## USP28, ubiquitin specific peptidase 28, Sus scrofa

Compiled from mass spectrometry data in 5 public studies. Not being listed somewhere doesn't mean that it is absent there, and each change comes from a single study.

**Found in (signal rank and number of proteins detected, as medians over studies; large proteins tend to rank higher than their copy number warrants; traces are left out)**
- left ventricle: #1900 of 5000 (1 study)
- left atrium: #2000 of 5200 (1 study)
- heart left ventricle: #1700 of 3500 (1 study)
- right atrium: #2100 of 5200 (1 study)
- right ventricle: #2000 of 5000 (1 study)
- granulosa cells: #2000 of 3100 (1 study)
- longissimus dorsi muscle: #2900 of 5100 (1 study)
- pancreatic ductal organoids: #4700 of 8300 (1 study)